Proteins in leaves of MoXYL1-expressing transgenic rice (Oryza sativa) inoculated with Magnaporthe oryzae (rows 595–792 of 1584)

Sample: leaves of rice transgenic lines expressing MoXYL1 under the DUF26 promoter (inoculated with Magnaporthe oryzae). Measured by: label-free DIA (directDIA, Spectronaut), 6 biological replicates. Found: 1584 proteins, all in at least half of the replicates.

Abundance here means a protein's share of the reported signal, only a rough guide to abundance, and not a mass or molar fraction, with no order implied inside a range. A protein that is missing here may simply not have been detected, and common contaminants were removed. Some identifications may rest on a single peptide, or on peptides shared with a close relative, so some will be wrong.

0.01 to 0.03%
{"Gene": "2ODD11", "Name": "2-oxoglutarate-dependent dioxygenase 11"}
{"Gene": "4CLL1", "Name": "4-coumarate--CoA ligase-like 1"}
{"Gene": "ABCG43", "Name": "ABC transporter G family member 43"}
{"Gene": "ACT3", "Name": "Actin-3"}
{"Gene": "AGO1A", "Name": "Protein argonaute 1A"}
{"Gene": "AGO4A", "Name": "Protein argonaute 4A"}
{"Gene": "AGO4B", "Name": "Protein argonaute 4B"}
{"Gene": "APX8", "Name": "Probable L-ascorbate peroxidase 8, chloroplastic"}
{"Gene": "AT4", "Name": "Acyl transferase 4"}
{"Gene": "BGLU12", "Name": "Beta-glucosidase 12"}
{"Gene": "BSL1", "Name": "Serine/threonine-protein phosphatase BSL1 homolog"}
{"Gene": "CAD3", "Name": "Probable cinnamyl alcohol dehydrogenase 3"}
{"Gene": "CARA", "Name": "Carbamoyl phosphate synthase small chain, chloroplastic"}
{"Gene": "CHI", "Name": "Chalcone--flavanone isomerase"}
{"Gene": "Cht1", "Name": "Chitinase 1"}
{"Gene": "Cht11", "Name": "Chitinase 11"}
{"Gene": "CLPB2", "Name": "Chaperone protein ClpB2, chloroplastic"}
{"Gene": "CLPC1", "Name": "Chaperone protein ClpC1, chloroplastic"}
{"Gene": "CPA", "Name": "N-carbamoylputrescine amidase"}
{"Gene": "CPK1", "Name": "Calcium-dependent protein kinase 1"}
{"Gene": "CSN6", "Name": "COP9 signalosome complex subunit 6"}
{"Gene": "D14", "Name": "Strigolactone esterase D14"}
{"Gene": "D2HGDH", "Name": "Probable D-2-hydroxyglutarate dehydrogenase, mitochondrial"}
{"Gene": "DJA6", "Name": "Chaperone protein dnaJ A6"}
{"Gene": "DXR", "Name": "1-deoxy-D-xylulose 5-phosphate reductoisomerase, chloroplastic"}
{"Gene": "EXPB3", "Name": "Expansin-B3"}
{"Gene": "GATA", "Name": "Glutamyl-tRNA(Gln) amidotransferase subunit A, chloroplastic/mitochondrial"}
{"Gene": "GSH1-1/GSH1-2", "Name": "Glutamate--cysteine ligase A, chloroplastic"}
{"Gene": "GSTF2", "Name": "Probable glutathione S-transferase GSTF2"}
{"Gene": "HAK1", "Name": "Potassium transporter 1"}
{"Gene": "HEMB", "Name": "Delta-aminolevulinic acid dehydratase, chloroplastic"}
{"Gene": "ICL", "Name": "Isocitrate lyase"}
{"Gene": "IDI2", "Name": "Methylthioribose-1-phosphate isomerase"}
{"Gene": "ISPE", "Name": "4-diphosphocytidyl-2-C-methyl-D-erythritol kinase, chloroplastic"}
{"Gene": "ISPH", "Name": "4-hydroxy-3-methylbut-2-enyl diphosphate reductase, chloroplastic"}
{"Gene": "KOB1", "Name": "Probable voltage-gated potassium channel subunit beta"}
{"Gene": "LOC_Os03g01750", "Name": "Protein tyrosine phosphatase, putative, expressed"}
{"Gene": "LOC_Os03g02150", "Name": "AP-2 complex subunit alpha"}
{"Gene": "LOC_Os03g02690", "Name": "Dihydrodipicolinate reductase, C-terminus family protein, expressed"}
{"Gene": "LOC_Os03g04050", "Name": "non-specific serine/threonine protein kinase"}
{"Gene": "LOC_Os03g04260", "Name": "glutathione transferase"}
{"Gene": "LOC_Os03g05280", "Name": "Os03g0146000 protein"}
{"Gene": "LOC_Os03g05730", "Name": "Cell division cycle protein 48, putative, expressed"}
{"Gene": "LOC_Os03g15120", "Name": "Imidazole glycerol phosphate synthase hisHF"}
{"Gene": "LOC_Os03g15800", "Name": "Os03g0264700 protein"}
{"Gene": "LOC_Os03g15950", "Name": "phosphopyruvate hydratase"}
{"Gene": "LOC_Os03g16690", "Name": "Os03g0274000 protein"}
{"Gene": "LOC_Os03g16980", "Name": "UDP-glucuronic acid decarboxylase 1"}
{"Gene": "LOC_Os03g17070", "Name": "ATP synthase B chain, chloroplast, putative, expressed"}
{"Gene": "LOC_Os03g17600", "Name": "Os03g0284600 protein"}
{"Gene": "LOC_Os03g18590", "Name": "Malonyl CoA-acyl carrier protein transacylase containing protein, expressed"}
{"Gene": "LOC_Os03g19240", "Name": "4-coumarate--CoA ligase"}
{"Gene": "LOC_Os03g19250", "Name": "4-coumarate--CoA ligase"}
{"Gene": "LOC_Os03g19400", "Name": "Expressed protein"}
{"Gene": "LOC_Os03g19930", "Name": "Adenylosuccinate lyase"}
{"Gene": "LOC_Os03g19960", "Name": "RNA helicase"}
{"Gene": "LOC_Os03g20420", "Name": "non-reducing end alpha-L-arabinofuranosidase"}
{"Gene": "LOC_Os03g21490", "Name": "ATP-dependent transporter ycf16, putative, expressed"}
{"Gene": "LOC_Os03g21720", "Name": "Os03g0335300 protein"}
{"Gene": "LOC_Os03g23909", "Name": "Os03g0355200 protein"}
{"Gene": "LOC_Os03g23950", "Name": "Beta-adaptin-like protein"}
{"Gene": "LOC_Os03g24460", "Name": "Branched-chain amino acid aminotransferase, putative, expressed"}
{"Gene": "LOC_Os03g27320", "Name": "Transthyretin family protein, expressed"}
{"Gene": "LOC_Os03g29180", "Name": "Ubiquinone biosynthesis protein"}
{"Gene": "LOC_Os03g29950", "Name": "Glucose-6-phosphate 1-dehydrogenase"}
{"Gene": "LOC_Os03g30830", "Name": "Expressed protein"}
{"Gene": "LOC_Os03g32170", "Name": "Os03g0436400 protein"}
{"Gene": "LOC_Os03g36750", "Name": "HAD-superfamily hydrolase, subfamily IA, variant 3 containing protein, expressed"}
{"Gene": "LOC_Os03g38260", "Name": "Ribosomal protein L19"}
{"Gene": "LOC_Os03g40010", "Name": "Expressed protein"}
{"Gene": "LOC_Os03g40670", "Name": "glycerophosphodiester phosphodiesterase"}
{"Gene": "LOC_Os03g40830", "Name": "Cucumisin-like serine protease, putative, expressed"}
{"Gene": "LOC_Os03g44500", "Name": "Serine/threonine-protein phosphatase"}
{"Gene": "LOC_Os03g48180", "Name": "Os03g0687000 protein"}
{"Gene": "LOC_Os03g51000", "Name": "3,4-dihydroxy-2-butanone kinase, putative, expressed"}
{"Gene": "LOC_Os03g51250", "Name": "Adenylyl cyclase-associated protein"}
{"Gene": "LOC_Os03g52010", "Name": "Lecithin:cholesterol acyltransferase family protein, expressed"}
{"Gene": "LOC_Os03g52490", "Name": "Expressed protein"}
{"Gene": "LOC_Os03g53310", "Name": "Emp24/gp25L/p24 family protein, expressed"}
{"Gene": "LOC_Os03g55030", "Name": "Glucosyl transferase, putative, expressed"}
{"Gene": "LOC_Os03g56310", "Name": "HAD superfamily hydrolase, 5'-Nucleotidase containing protein, expressed"}
{"Gene": "LOC_Os03g56800", "Name": "Inosine-5'-monophosphate dehydrogenase"}
{"Gene": "LOC_Os03g59590", "Name": "Mitochondrial Rho GTPase"}
{"Gene": "LOC_Os03g60400", "Name": "40S ribosomal protein S23, putative, expressed"}
{"Gene": "LOC_Os03g60530", "Name": "Ras-related protein ARA-3, putative, expressed"}
{"Gene": "LOC_Os03g60550", "Name": "NEDD8-activating enzyme E1 regulatory subunit"}
{"Gene": "LOC_Os03g60740", "Name": "Expressed protein"}
{"Gene": "LOC_Os03g62010", "Name": "Harpin-induced protein 1 containing protein, expressed"}
{"Gene": "LOC_Os03g62620", "Name": "Os03g0843300 protein"}
{"Gene": "LOC_Os03g62630", "Name": "Os03g0843400 protein"}
{"Gene": "LOC_Os03g62850", "Name": "4-coumarate--CoA ligase"}
{"Gene": "LOC_Os03g64400", "Name": "Expressed protein"}
{"Gene": "LOC_Os10g10990", "Name": "Transcription initiation factor IIF subunit alpha"}
{"Gene": "LOC_Os10g17489", "Name": "Glycosyltransferase"}
{"Gene": "LOC_Os10g20630", "Name": "Os10g0346600 protein"}
{"Gene": "LOC_Os10g22260", "Name": "Retrotransposon protein, putative, Ty3-gypsy subclass"}
{"Gene": "LOC_Os10g26390", "Name": "Oxidoreductase family, NAD-binding Rossmann fold containing protein, expressed"}
{"Gene": "LOC_Os10g31900", "Name": "Splicing factor 3B subunit 4"}
{"Gene": "LOC_Os10g35070", "Name": "Alpha-galactosidase"}
{"Gene": "LOC_Os10g37110", "Name": "Os10g0515200 protein"}
{"Gene": "LOC_Os10g39100", "Name": "Os10g0535800 protein"}
{"Gene": "LOC_Os10g39710", "Name": "Strictosidine synthase family protein, expressed"}
{"Gene": "LOC_Os10g41410", "Name": "Nucleoside diphosphate kinase"}
{"Gene": "LOC_Os10g41470", "Name": "60S ribosomal protein L27"}
{"Gene": "LOC_Os10g41930", "Name": "Haloacid dehalogenase-like hydrolase family protein, putative, expressed"}
{"Gene": "LOC_Os11g01154", "Name": "enoyl-[acyl-carrier-protein] reductase"}
{"Gene": "LOC_Os11g02100", "Name": "peroxidase"}
{"Gene": "LOC_Os11g11960", "Name": "NBS-LRR type disease resistance protein, putative, expressed"}
{"Gene": "LOC_Os11g12340", "Name": "NB-ARC domain, putative"}
{"Gene": "LOC_Os11g13850", "Name": "Os11g0242400 protein"}
{"Gene": "LOC_Os11g16410", "Name": "Oxidoreductase, short chain dehydrogenase/reductase family protein, expressed"}
{"Gene": "LOC_Os11g19810", "Name": "PWWP domain, putative"}
{"Gene": "LOC_Os11g21990", "Name": "Expressed protein"}
{"Gene": "LOC_Os11g29200", "Name": "Protein transport protein Sec24-like CEF, putative, expressed"}
{"Gene": "LOC_Os11g31090", "Name": "Transferase family protein, putative, expressed"}
{"Gene": "LOC_Os11g32320", "Name": "Expressed protein"}
{"Gene": "LOC_Os11g33330", "Name": "Xaa-Pro aminopeptidase"}
{"Gene": "LOC_Os11g34860", "Name": "S-acyltransferase"}
{"Gene": "LOC_Os11g37950", "Name": "Barwin, putative, expressed"}
{"Gene": "LOC_Os11g38650", "Name": "Glycosyltransferase"}
{"Gene": "LOC_Os11g38900", "Name": "Os11g0602200 protein"}
{"Gene": "LOC_Os11g41130", "Name": "Os11g0629200 protein"}
{"Gene": "LOC_Os11g44950", "Name": "Beta-D-xylosidase, putative, expressed"}
{"Gene": "LOC_Os11g48040", "Name": "Mitochondrial carrier protein, expressed"}
{"Gene": "LOC_Os12g01750", "Name": "RING-type E3 ubiquitin transferase"}
{"Gene": "LOC_Os12g05650", "Name": "ACT domain-containing protein ACR"}
{"Gene": "LOC_Os12g08260", "Name": "3-methyl-2-oxobutanoate dehydrogenase (2-methylpropanoyl-transferring)"}
{"Gene": "LOC_Os12g12370", "Name": "Outer envelope protein, putative, expressed"}
{"Gene": "LOC_Os12g12580", "Name": "NADP-dependent oxidoreductase P2, putative, expressed"}
{"Gene": "LOC_Os12g14070", "Name": "70 kDa heat shock protein"}
{"Gene": "LOC_Os12g16410", "Name": "Isoflavone reductase, putative, expressed"}
{"Gene": "LOC_Os12g18900", "Name": "cysteine desulfurase"}
{"Gene": "LOC_Os12g25710", "Name": "proline--tRNA ligase"}
{"Gene": "LOC_Os12g30540", "Name": "ubiquitinyl hydrolase 1"}
{"Gene": "LOC_Os12g31800", "Name": "Os12g0502200 protein"}
{"Gene": "LOC_Os12g32986", "Name": "Hsp90 protein, expressed"}
{"Gene": "LOC_Os12g34890", "Name": "Acyl carrier protein"}
{"Gene": "LOC_Os12g35580", "Name": "Riboflavin synthase"}
{"Gene": "LOC_Os12g38120", "Name": "Os12g0568900 protein"}
{"Gene": "LOC_Os12g39360", "Name": "Eukaryotic aspartyl protease family protein, expressed"}
{"Gene": "LOC_Os12g39420", "Name": "Os12g0583900 protein"}
{"Gene": "LOC_Os12g39860", "Name": "adenine phosphoribosyltransferase"}
{"Gene": "MPK1", "Name": "Mitogen-activated protein kinase 1"}
{"Gene": "MPK6", "Name": "Mitogen-activated protein kinase 6"}
{"Gene": "NIT4", "Name": "Bifunctional nitrilase/nitrile hydratase NIT4"}
{"Gene": "Os01g0233000", "Name": "Salt stress root protein RS1"}
{"Gene": "Os01g0357100", "Name": "Ferredoxin--nitrite reductase, chloroplastic"}
{"Gene": "Os01g0953600", "Name": "Probable NADPH:quinone oxidoreductase 1"}
{"Gene": "Os02g0714600", "Name": "Ribose-phosphate pyrophosphokinase 4"}
{"Gene": "Os02g0739600", "Name": "Pyruvate dehydrogenase E1 component subunit alpha-1, mitochondrial"}
{"Gene": "Os03g0227000", "Name": "Coatomer subunit gamma-1"}
{"Gene": "Os03g0255100", "Name": "Beta-galactosidase 6"}
{"Gene": "Os03g0337600", "Name": "Uroporphyrinogen decarboxylase 2, chloroplastic"}
{"Gene": "Os03g0617900", "Name": "Probable N-acetyl-gamma-glutamyl-phosphate reductase, chloroplastic"}
{"Gene": "Os03g0651800", "Name": "Putative germin-like protein 3-2"}
{"Gene": "Os03g0800700", "Name": "Thioredoxin H2-2"}
{"Gene": "Os04g0252200", "Name": "Probable cleavage and polyadenylation specificity factor subunit 1"}
{"Gene": "Os04g0337500", "Name": "Probable aldo-keto reductase 1"}
{"Gene": "Os04g0665700", "Name": "Zinc finger CCCH domain-containing protein 31"}
{"Gene": "Os05g0555600", "Name": "Glutamate synthase 2 [NADH], chloroplastic"}
{"Gene": "Os06g0245800", "Name": "Alanine--tRNA ligase, chloroplastic/mitochondrial"}
{"Gene": "Os06g0508700", "Name": "Probable methionine--tRNA ligase"}
{"Gene": "Os06g0571400", "Name": "Elongation factor 1-gamma 3"}
{"Gene": "Os07g0507000", "Name": "Probable protein phosphatase 2C 62"}
{"Gene": "Os07g0545400/Os08g0427700", "Name": "Probable histone H2A.2"}
{"Gene": "Os07g0555200", "Name": "Eukaryotic translation initiation factor 4G"}
{"Gene": "Os08g0192900", "Name": "Nucleolin 1"}
{"Gene": "Os08g0288200", "Name": "Probable adenylate kinase 5, chloroplastic"}
{"Gene": "Os09g0362500", "Name": "Aminopeptidase M1-C"}
{"Gene": "Os09g0505700", "Name": "Ribulose-phosphate 3-epimerase, cytoplasmic isoform"}
{"Gene": "Os10g0415800", "Name": "Acylamino-acid-releasing enzyme 2"}
{"Gene": "Os12g0405100", "Name": "Zinc finger CCCH domain-containing protein 66"}
{"Gene": "Os12g0632700", "Name": "Malate dehydrogenase, glyoxysomal"}
{"Gene": "OST1A", "Name": "Dolichyl-diphosphooligosaccharide--protein glycosyltransferase subunit 1A"}
{"Gene": "PDIL5-2", "Name": "Protein disulfide isomerase-like 5-2"}
{"Gene": "PDS", "Name": "15-cis-phytoene desaturase, chloroplastic/chromoplastic"}
{"Gene": "PHOT2", "Name": "Phototropin-2"}
{"Gene": "PHT1-8", "Name": "Probable inorganic phosphate transporter 1-8"}
{"Gene": "PSD2", "Name": "Phosphatidylserine decarboxylase proenzyme 2"}
{"Gene": "R40G3", "Name": "Ricin B-like lectin R40G3"}
{"Gene": "RBP-208", "Name": "RNA-binding protein 208"}
{"Gene": "RCN11", "Name": "Beta-1,2-xylosyltransferase RCN11"}
{"Gene": "ROMT-17", "Name": "Tricin synthase 2"}
{"Gene": "RPS15", "Name": "Small ribosomal subunit protein uS19"}
{"Gene": "RUB2/RUB1", "Name": "Ubiquitin-NEDD8-like protein RUB2"}
{"Gene": "SAPK5", "Name": "Serine/threonine-protein kinase SAPK5"}
{"Gene": "SCP26", "Name": "Serine carboxypeptidase-like 26"}
{"Gene": "SODA", "Name": "Superoxide dismutase [Mn], mitochondrial"}
{"Gene": "SODCC1", "Name": "Superoxide dismutase [Cu-Zn] 1"}
{"Gene": "SPP1", "Name": "Probable sucrose-phosphatase 1"}
{"Gene": "SPS5", "Name": "Probable sucrose-phosphate synthase 5"}
{"Gene": "STT3A", "Name": "Dolichyl-diphosphooligosaccharide--protein glycosyltransferase subunit STT3A"}
{"Gene": "SUT2", "Name": "Sucrose transport protein SUT2"}
{"Gene": "TOC75", "Name": "Protein TOC75, chloroplastic"}
{"Gene": "TPR1", "Name": "Protein TPR1"}
{"Gene": "TRS120", "Name": "Trafficking protein particle complex II-specific subunit 120 homolog"}
{"Gene": "TUBB7", "Name": "Tubulin beta-7 chain"}
{"Gene": "VTE4", "Name": "Probable tocopherol O-methyltransferase, chloroplastic"}